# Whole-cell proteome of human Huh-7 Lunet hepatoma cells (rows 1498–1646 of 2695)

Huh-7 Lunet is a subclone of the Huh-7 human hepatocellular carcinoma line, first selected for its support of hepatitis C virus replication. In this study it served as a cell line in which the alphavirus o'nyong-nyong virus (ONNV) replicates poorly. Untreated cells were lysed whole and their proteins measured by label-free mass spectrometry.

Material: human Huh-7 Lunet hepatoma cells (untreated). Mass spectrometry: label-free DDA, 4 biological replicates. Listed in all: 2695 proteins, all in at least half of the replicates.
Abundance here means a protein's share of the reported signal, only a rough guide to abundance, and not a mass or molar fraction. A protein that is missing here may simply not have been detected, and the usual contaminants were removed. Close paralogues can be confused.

{"rank": 1498, "symbol": "TOLLIP", "protein name": "Toll-interacting protein", "abundance (ppm)": 74, "found in": "4/4"}
{"rank": 1499, "symbol": "DDX19A/DDX19B", "protein name": "ATP-dependent RNA helicase DDX19A", "abundance (ppm)": 74, "found in": "4/4"}
{"rank": 1500, "symbol": "SUMF2", "protein name": "Inactive C-alpha-formylglycine-generating enzyme 2", "abundance (ppm)": 74, "found in": "4/4"}
{"rank": 1501, "symbol": "DDX23", "protein name": "Probable ATP-dependent RNA helicase DDX23", "abundance (ppm)": 74, "found in": "4/4"}
{"rank": 1502, "symbol": "SLC25A24", "protein name": "Mitochondrial adenyl nucleotide antiporter SLC25A24", "abundance (ppm)": 74, "found in": "4/4"}
{"rank": 1503, "symbol": "RSL1D1", "protein name": "Ribosomal L1 domain-containing protein 1", "abundance (ppm)": 74, "found in": "2/4"}
{"rank": 1504, "symbol": "SSRP1", "protein name": "FACT complex subunit SSRP1", "abundance (ppm)": 74, "found in": "4/4"}
{"rank": 1505, "symbol": "CTBP1", "protein name": "C-terminal-binding protein 1", "abundance (ppm)": 74, "found in": "4/4"}
{"rank": 1506, "symbol": "LAMTOR5", "protein name": "Ragulator complex protein LAMTOR5", "abundance (ppm)": 74, "found in": "4/4"}
{"rank": 1507, "symbol": "SNRPB2", "protein name": "U2 small nuclear ribonucleoprotein B''", "abundance (ppm)": 73, "found in": "3/4"}
{"rank": 1508, "symbol": "CIRBP", "protein name": "Cold-inducible RNA-binding protein", "abundance (ppm)": 73, "found in": "2/4"}
{"rank": 1509, "symbol": "PCYT1A", "protein name": "Choline-phosphate cytidylyltransferase A", "abundance (ppm)": 73, "found in": "4/4"}
{"rank": 1510, "symbol": "PPIL1", "protein name": "Peptidyl-prolyl cis-trans isomerase-like 1", "abundance (ppm)": 73, "found in": "4/4"}
{"rank": 1511, "symbol": "PGM3", "protein name": "Phosphoacetylglucosamine mutase", "abundance (ppm)": 73, "found in": "4/4"}
{"rank": 1512, "symbol": "EXOSC9", "protein name": "Exosome complex component RRP45", "abundance (ppm)": 73, "found in": "4/4"}
{"rank": 1513, "symbol": "GOLGA4", "protein name": "Golgin subfamily A member 4", "abundance (ppm)": 73, "found in": "4/4"}
{"rank": 1514, "symbol": "SEC23B", "protein name": "Protein transport protein Sec23B", "abundance (ppm)": 73, "found in": "4/4"}
{"rank": 1515, "symbol": "SQLE", "protein name": "Squalene monooxygenase", "abundance (ppm)": 73, "found in": "3/4"}
{"rank": 1516, "symbol": "VPS29", "protein name": "Vacuolar protein sorting-associated protein 29", "abundance (ppm)": 73, "found in": "4/4"}
{"rank": 1517, "symbol": "TBCE", "protein name": "Tubulin-specific chaperone E", "abundance (ppm)": 73, "found in": "4/4"}
{"rank": 1518, "symbol": "CTNNB1", "protein name": "Catenin beta-1", "abundance (ppm)": 72, "found in": "4/4"}
{"rank": 1519, "symbol": "PHF5A", "protein name": "PHD finger-like domain-containing protein 5A", "abundance (ppm)": 72, "found in": "4/4"}
{"rank": 1520, "symbol": "FAHD1", "protein name": "Oxaloacetate tautomerase FAHD1, mitochondrial", "abundance (ppm)": 72, "found in": "4/4"}
{"rank": 1521, "symbol": "TRMT10C", "protein name": "tRNA methyltransferase 10 homolog C", "abundance (ppm)": 72, "found in": "4/4"}
{"rank": 1522, "symbol": "NUCKS1", "protein name": "Nuclear ubiquitous casein and cyclin-dependent kinase substrate 1", "abundance (ppm)": 71, "found in": "4/4"}
{"rank": 1523, "symbol": "LSM6", "protein name": "U6 snRNA-associated Sm-like protein LSm6", "abundance (ppm)": 71, "found in": "2/4"}
{"rank": 1524, "symbol": "SUPT16H", "protein name": "FACT complex subunit SPT16", "abundance (ppm)": 71, "found in": "4/4"}
{"rank": 1525, "symbol": "USP7", "protein name": "Ubiquitin carboxyl-terminal hydrolase 7", "abundance (ppm)": 71, "found in": "4/4"}
{"rank": 1526, "symbol": "PSIP1", "protein name": "PC4 and SFRS1-interacting protein", "abundance (ppm)": 71, "found in": "4/4"}
{"rank": 1527, "symbol": "MRPL1", "protein name": "Large ribosomal subunit protein uL1m", "abundance (ppm)": 71, "found in": "3/4"}
{"rank": 1528, "symbol": "L1RE1", "protein name": "LINE-1 retrotransposable element ORF1 protein", "abundance (ppm)": 71, "found in": "4/4"}
{"rank": 1529, "symbol": "STX12", "protein name": "Syntaxin-12", "abundance (ppm)": 71, "found in": "4/4"}
{"rank": 1530, "symbol": "EXOSC7", "protein name": "Exosome complex component RRP42", "abundance (ppm)": 71, "found in": "3/4"}
{"rank": 1531, "symbol": "EIF5B", "protein name": "Eukaryotic translation initiation factor 5B", "abundance (ppm)": 71, "found in": "4/4"}
{"rank": 1532, "symbol": "DNAJB12", "protein name": "DnaJ homolog subfamily B member 12", "abundance (ppm)": 71, "found in": "3/4"}
{"rank": 1533, "symbol": "OXSR1", "protein name": "Serine/threonine-protein kinase OSR1", "abundance (ppm)": 70, "found in": "4/4"}
{"rank": 1534, "symbol": "TRA2B", "protein name": "Transformer-2 protein homolog beta", "abundance (ppm)": 70, "found in": "3/4"}
{"rank": 1535, "symbol": "PDCD10", "protein name": "Programmed cell death protein 10", "abundance (ppm)": 70, "found in": "4/4"}
{"rank": 1536, "symbol": "GPKOW", "protein name": "G-patch domain and KOW motifs-containing protein", "abundance (ppm)": 70, "found in": "4/4"}
{"rank": 1537, "symbol": "LIN7C", "protein name": "Protein lin-7 homolog C", "abundance (ppm)": 70, "found in": "4/4"}
{"rank": 1538, "symbol": "PLS1", "protein name": "Plastin-1", "abundance (ppm)": 70, "found in": "3/4"}
{"rank": 1539, "symbol": "TSR1", "protein name": "Pre-rRNA-processing protein TSR1 homolog", "abundance (ppm)": 70, "found in": "4/4"}
{"rank": 1540, "symbol": "RPA2", "protein name": "Replication protein A 32 kDa subunit", "abundance (ppm)": 70, "found in": "3/4"}
{"rank": 1541, "symbol": "GNAI2", "protein name": "Guanine nucleotide-binding protein G(i) subunit alpha-2", "abundance (ppm)": 69, "found in": "4/4"}
{"rank": 1542, "symbol": "RPL36A/RPL36AL", "protein name": "Large ribosomal subunit protein eL42", "abundance (ppm)": 69, "found in": "2/4"}
{"rank": 1543, "symbol": "KDM1A", "protein name": "Lysine-specific histone demethylase 1A", "abundance (ppm)": 69, "found in": "4/4"}
{"rank": 1544, "symbol": "PUS7", "protein name": "Pseudouridylate synthase 7 homolog", "abundance (ppm)": 69, "found in": "4/4"}
{"rank": 1545, "symbol": "KPNA3", "protein name": "Importin subunit alpha-4", "abundance (ppm)": 69, "found in": "4/4"}
{"rank": 1546, "symbol": "BCL2L13", "protein name": "Bcl-2-like protein 13", "abundance (ppm)": 69, "found in": "3/4"}
{"rank": 1547, "symbol": "CAB39", "protein name": "Calcium-binding protein 39", "abundance (ppm)": 69, "found in": "4/4"}
{"rank": 1548, "symbol": "COPS6", "protein name": "COP9 signalosome complex subunit 6", "abundance (ppm)": 69, "found in": "4/4"}
{"rank": 1549, "symbol": "BAG2", "protein name": "BAG family molecular chaperone regulator 2", "abundance (ppm)": 69, "found in": "3/4"}
{"rank": 1550, "symbol": "SGPL1", "protein name": "Sphingosine-1-phosphate lyase 1", "abundance (ppm)": 69, "found in": "3/4"}
{"rank": 1551, "symbol": "TOP2A", "protein name": "DNA topoisomerase 2-alpha", "abundance (ppm)": 69, "found in": "4/4"}
{"rank": 1552, "symbol": "COX20", "protein name": "Cytochrome c oxidase assembly protein COX20, mitochondrial", "abundance (ppm)": 69, "found in": "4/4"}
{"rank": 1553, "symbol": "TIPRL", "protein name": "TIP41-like protein", "abundance (ppm)": 69, "found in": "3/4"}
{"rank": 1554, "symbol": "NUFIP2", "protein name": "FMR1-interacting protein NUFIP2", "abundance (ppm)": 68, "found in": "4/4"}
{"rank": 1555, "symbol": "IRF2BP2", "protein name": "Interferon regulatory factor 2-binding protein 2", "abundance (ppm)": 68, "found in": "4/4"}
{"rank": 1556, "symbol": "RSU1", "protein name": "Ras suppressor protein 1", "abundance (ppm)": 68, "found in": "4/4"}
{"rank": 1557, "symbol": "MYBBP1A", "protein name": "Myb-binding protein 1A", "abundance (ppm)": 68, "found in": "4/4"}
{"rank": 1558, "symbol": "YME1L1", "protein name": "ATP-dependent zinc metalloprotease YME1L1", "abundance (ppm)": 68, "found in": "4/4"}
{"rank": 1559, "symbol": "ARHGAP5", "protein name": "Rho GTPase-activating protein 5", "abundance (ppm)": 68, "found in": "4/4"}
{"rank": 1560, "symbol": "ARFIP1", "protein name": "Arfaptin-1", "abundance (ppm)": 68, "found in": "4/4"}
{"rank": 1561, "symbol": "SHTN1", "protein name": "Shootin-1", "abundance (ppm)": 68, "found in": "4/4"}
{"rank": 1562, "symbol": "HPRT1", "protein name": "Hypoxanthine-guanine phosphoribosyltransferase", "abundance (ppm)": 67, "found in": "4/4"}
{"rank": 1563, "symbol": "EXOSC5", "protein name": "Exosome complex component RRP46", "abundance (ppm)": 67, "found in": "4/4"}
{"rank": 1564, "symbol": "SMNDC1", "protein name": "Survival of motor neuron-related-splicing factor 30", "abundance (ppm)": 67, "found in": "4/4"}
{"rank": 1565, "symbol": "GOLGB1", "protein name": "Golgin subfamily B member 1", "abundance (ppm)": 67, "found in": "4/4"}
{"rank": 1566, "symbol": "SNTB1", "protein name": "Beta-1-syntrophin", "abundance (ppm)": 67, "found in": "4/4"}
{"rank": 1567, "symbol": "ACP2", "protein name": "Lysosomal acid phosphatase", "abundance (ppm)": 67, "found in": "4/4"}
{"rank": 1568, "symbol": "HACL1", "protein name": "2-hydroxyacyl-CoA lyase 1", "abundance (ppm)": 67, "found in": "4/4"}
{"rank": 1569, "symbol": "S100A13", "protein name": "Protein S100-A13", "abundance (ppm)": 67, "found in": "4/4"}
{"rank": 1570, "symbol": "ADAM10", "protein name": "Disintegrin and metalloproteinase domain-containing protein 10", "abundance (ppm)": 67, "found in": "4/4"}
{"rank": 1571, "symbol": "SEC61B", "protein name": "Protein transport protein Sec61 subunit beta", "abundance (ppm)": 66, "found in": "2/4"}
{"rank": 1572, "symbol": "CYRIB", "protein name": "CYFIP-related Rac1 interactor B", "abundance (ppm)": 66, "found in": "4/4"}
{"rank": 1573, "symbol": "LIG3", "protein name": "DNA ligase 3", "abundance (ppm)": 66, "found in": "4/4"}
{"rank": 1574, "symbol": "BACC1", "protein name": "BPTF-associated chromatin complex component 1", "abundance (ppm)": 66, "found in": "3/4"}
{"rank": 1575, "symbol": "FERMT2", "protein name": "Fermitin family homolog 2", "abundance (ppm)": 66, "found in": "4/4"}
{"rank": 1576, "symbol": "SUCLG1", "protein name": "Succinate--CoA ligase [ADP/GDP-forming] subunit alpha, mitochondrial", "abundance (ppm)": 66, "found in": "4/4"}
{"rank": 1577, "symbol": "CPT2", "protein name": "Carnitine O-palmitoyltransferase 2, mitochondrial", "abundance (ppm)": 66, "found in": "4/4"}
{"rank": 1578, "symbol": "ALDH18A1", "protein name": "Delta-1-pyrroline-5-carboxylate synthase", "abundance (ppm)": 66, "found in": "4/4"}
{"rank": 1579, "symbol": "CTSC", "protein name": "Dipeptidyl peptidase 1", "abundance (ppm)": 66, "found in": "4/4"}
{"rank": 1580, "symbol": "USP10", "protein name": "Ubiquitin carboxyl-terminal hydrolase 10", "abundance (ppm)": 66, "found in": "4/4"}
{"rank": 1581, "symbol": "GCLM", "protein name": "Glutamate--cysteine ligase regulatory subunit", "abundance (ppm)": 66, "found in": "4/4"}
{"rank": 1582, "symbol": "TOR1AIP1", "protein name": "Torsin-1A-interacting protein 1", "abundance (ppm)": 66, "found in": "4/4"}
{"rank": 1583, "symbol": "GOLPH3", "protein name": "Golgi phosphoprotein 3", "abundance (ppm)": 66, "found in": "3/4"}
{"rank": 1584, "symbol": "AKAP1", "protein name": "A-kinase anchor protein 1, mitochondrial", "abundance (ppm)": 66, "found in": "4/4"}
{"rank": 1585, "symbol": "SLTM", "protein name": "SAFB-like transcription modulator", "abundance (ppm)": 65, "found in": "4/4"}
{"rank": 1586, "symbol": "ELMOD2", "protein name": "ELMO domain-containing protein 2", "abundance (ppm)": 65, "found in": "4/4"}
{"rank": 1587, "symbol": "ATG3", "protein name": "Ubiquitin-like-conjugating enzyme ATG3", "abundance (ppm)": 65, "found in": "4/4"}
{"rank": 1588, "symbol": "TXLNA", "protein name": "Alpha-taxilin", "abundance (ppm)": 65, "found in": "4/4"}
{"rank": 1589, "symbol": "MRPL46", "protein name": "Large ribosomal subunit protein mL46", "abundance (ppm)": 65, "found in": "4/4"}
{"rank": 1590, "symbol": "NELFA", "protein name": "Negative elongation factor A", "abundance (ppm)": 65, "found in": "4/4"}
{"rank": 1591, "symbol": "ERAP1", "protein name": "Endoplasmic reticulum aminopeptidase 1", "abundance (ppm)": 65, "found in": "4/4"}
{"rank": 1592, "symbol": "MRPL49", "protein name": "Large ribosomal subunit protein mL49", "abundance (ppm)": 65, "found in": "4/4"}
{"rank": 1593, "symbol": "EHBP1", "protein name": "EH domain-binding protein 1", "abundance (ppm)": 65, "found in": "4/4"}
{"rank": 1594, "symbol": "SMC4", "protein name": "Structural maintenance of chromosomes protein 4", "abundance (ppm)": 65, "found in": "4/4"}
{"rank": 1595, "symbol": "CNOT1", "protein name": "CCR4-NOT transcription complex subunit 1", "abundance (ppm)": 64, "found in": "4/4"}
{"rank": 1596, "symbol": "WFS1", "protein name": "Wolframin", "abundance (ppm)": 64, "found in": "4/4"}
{"rank": 1597, "symbol": "OGDH", "protein name": "2-oxoglutarate dehydrogenase complex component E1", "abundance (ppm)": 64, "found in": "4/4"}
{"rank": 1598, "symbol": "PMVK", "protein name": "Phosphomevalonate kinase", "abundance (ppm)": 64, "found in": "4/4"}
{"rank": 1599, "symbol": "PBK", "protein name": "Lymphokine-activated killer T-cell-originated protein kinase", "abundance (ppm)": 64, "found in": "4/4"}
{"rank": 1600, "symbol": "SEH1L", "protein name": "Nucleoporin SEH1", "abundance (ppm)": 64, "found in": "4/4"}
{"rank": 1601, "symbol": "RPRD1A", "protein name": "Regulation of nuclear pre-mRNA domain-containing protein 1A", "abundance (ppm)": 64, "found in": "4/4"}
{"rank": 1602, "symbol": "SLC29A2", "protein name": "Equilibrative nucleoside transporter 2", "abundance (ppm)": 64, "found in": "4/4"}
{"rank": 1603, "symbol": "AAAS", "protein name": "Aladin", "abundance (ppm)": 64, "found in": "4/4"}
{"rank": 1604, "symbol": "NIBAN2", "protein name": "Protein Niban 2", "abundance (ppm)": 64, "found in": "4/4"}
{"rank": 1605, "symbol": "GGA1", "protein name": "ADP-ribosylation factor-binding protein GGA1", "abundance (ppm)": 64, "found in": "2/4"}
{"rank": 1606, "symbol": "SEL1L", "protein name": "Protein sel-1 homolog 1", "abundance (ppm)": 64, "found in": "3/4"}
{"rank": 1607, "symbol": "SMARCA5", "protein name": "SWI/SNF-related matrix-associated actin-dependent regulator of chromatin subfamily A member 5", "abundance (ppm)": 64, "found in": "4/4"}
{"rank": 1608, "symbol": "GET4", "protein name": "Golgi to ER traffic protein 4 homolog", "abundance (ppm)": 64, "found in": "4/4"}
{"rank": 1609, "symbol": "HCCS", "protein name": "Holocytochrome c-type synthase", "abundance (ppm)": 64, "found in": "4/4"}
{"rank": 1610, "symbol": "EMG1", "protein name": "Ribosomal RNA small subunit methyltransferase NEP1", "abundance (ppm)": 63, "found in": "4/4"}
{"rank": 1611, "symbol": "UCHL5", "protein name": "Ubiquitin carboxyl-terminal hydrolase isozyme L5", "abundance (ppm)": 63, "found in": "4/4"}
{"rank": 1612, "symbol": "SMARCE1", "protein name": "SWI/SNF-related matrix-associated actin-dependent regulator of chromatin subfamily E member 1", "abundance (ppm)": 63, "found in": "4/4"}
{"rank": 1613, "symbol": "GTF2F1", "protein name": "General transcription factor IIF subunit 1", "abundance (ppm)": 63, "found in": "4/4"}
{"rank": 1614, "symbol": "RO60", "protein name": "RNA-binding protein RO60", "abundance (ppm)": 63, "found in": "3/4"}
{"rank": 1615, "symbol": "NAE1", "protein name": "NEDD8-activating enzyme E1 regulatory subunit", "abundance (ppm)": 63, "found in": "4/4"}
{"rank": 1616, "symbol": "NRDC", "protein name": "Nardilysin", "abundance (ppm)": 63, "found in": "4/4"}
{"rank": 1617, "symbol": "PATL1", "protein name": "Protein PAT1 homolog 1", "abundance (ppm)": 63, "found in": "4/4"}
{"rank": 1618, "symbol": "KDM2A", "protein name": "Lysine-specific demethylase 2A", "abundance (ppm)": 63, "found in": "4/4"}
{"rank": 1619, "symbol": "SEC23IP", "protein name": "SEC23-interacting protein", "abundance (ppm)": 63, "found in": "4/4"}
{"rank": 1620, "symbol": "GCN1", "protein name": "Stalled ribosome sensor GCN1", "abundance (ppm)": 63, "found in": "4/4"}
{"rank": 1621, "symbol": "CSTF3", "protein name": "Cleavage stimulation factor subunit 3", "abundance (ppm)": 63, "found in": "4/4"}
{"rank": 1622, "symbol": "PSMG2", "protein name": "Proteasome assembly chaperone 2", "abundance (ppm)": 63, "found in": "4/4"}
{"rank": 1623, "symbol": "PDXDC1", "protein name": "Pyridoxal-dependent decarboxylase domain-containing protein 1", "abundance (ppm)": 63, "found in": "4/4"}
{"rank": 1624, "symbol": "ECE1", "protein name": "Endothelin-converting enzyme 1", "abundance (ppm)": 62, "found in": "4/4"}
{"rank": 1625, "symbol": "EPHA2", "protein name": "Ephrin type-A receptor 2", "abundance (ppm)": 62, "found in": "4/4"}
{"rank": 1626, "symbol": "EXOSC4", "protein name": "Exosome complex component RRP41", "abundance (ppm)": 62, "found in": "4/4"}
{"rank": 1627, "symbol": "NUP155", "protein name": "Nuclear pore complex protein Nup155", "abundance (ppm)": 62, "found in": "4/4"}
{"rank": 1628, "symbol": "KIF4A", "protein name": "Chromosome-associated kinesin KIF4A", "abundance (ppm)": 62, "found in": "4/4"}
{"rank": 1629, "symbol": "CD2BP2", "protein name": "CD2 antigen cytoplasmic tail-binding protein 2", "abundance (ppm)": 62, "found in": "4/4"}
{"rank": 1630, "symbol": "PRPF4", "protein name": "U4/U6 small nuclear ribonucleoprotein Prp4", "abundance (ppm)": 62, "found in": "4/4"}
{"rank": 1631, "symbol": "TGM2", "protein name": "Protein-glutamine gamma-glutamyltransferase 2", "abundance (ppm)": 62, "found in": "4/4"}
{"rank": 1632, "symbol": "AS3MT", "protein name": "Arsenite methyltransferase", "abundance (ppm)": 62, "found in": "4/4"}
{"rank": 1633, "symbol": "NXF1", "protein name": "Nuclear RNA export factor 1", "abundance (ppm)": 62, "found in": "4/4"}
{"rank": 1634, "symbol": "NUP54", "protein name": "Nucleoporin p54", "abundance (ppm)": 61, "found in": "4/4"}
{"rank": 1635, "symbol": "ACIN1", "protein name": "Apoptotic chromatin condensation inducer in the nucleus", "abundance (ppm)": 61, "found in": "4/4"}
{"rank": 1636, "symbol": "DDX27", "protein name": "Probable ATP-dependent RNA helicase DDX27", "abundance (ppm)": 61, "found in": "3/4"}
{"rank": 1637, "symbol": "LYRM7", "protein name": "Complex III assembly factor LYRM7", "abundance (ppm)": 61, "found in": "4/4"}
{"rank": 1638, "symbol": "CHKA", "protein name": "Choline kinase alpha", "abundance (ppm)": 61, "found in": "3/4"}
{"rank": 1639, "symbol": "LSM12", "protein name": "Protein LSM12", "abundance (ppm)": 61, "found in": "4/4"}
{"rank": 1640, "symbol": "CTNNBL1", "protein name": "Beta-catenin-like protein 1", "abundance (ppm)": 61, "found in": "4/4"}
{"rank": 1641, "symbol": "NR2C2AP", "protein name": "Nuclear receptor 2C2-associated protein", "abundance (ppm)": 61, "found in": "4/4"}
{"rank": 1642, "symbol": "ZNF326", "protein name": "DBIRD complex subunit ZNF326", "abundance (ppm)": 61, "found in": "3/4"}
{"rank": 1643, "symbol": "SAMM50", "protein name": "Sorting and assembly machinery component 50 homolog", "abundance (ppm)": 61, "found in": "4/4"}
{"rank": 1644, "symbol": "MRPS28", "protein name": "Small ribosomal subunit protein bS1m", "abundance (ppm)": 61, "found in": "2/4"}
{"rank": 1645, "symbol": "ACADSB", "protein name": "Short/branched chain specific acyl-CoA dehydrogenase, mitochondrial", "abundance (ppm)": 61, "found in": "4/4"}
{"rank": 1646, "symbol": "GNPNAT1", "protein name": "Glucosamine 6-phosphate N-acetyltransferase", "abundance (ppm)": 61, "found in": "4/4"}